Neurospora crassa NCU04368, Glutathione S-transferase Gst3

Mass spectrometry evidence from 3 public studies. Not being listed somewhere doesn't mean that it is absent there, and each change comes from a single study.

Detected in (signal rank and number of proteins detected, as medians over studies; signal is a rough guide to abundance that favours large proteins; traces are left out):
- conidia; no. 320 of 3600 (1 study)
- mycelium; no. 570 of 3600 (1 study)
- cultured cells; no. 990 of 3200 (2 studies, 550 to 1400)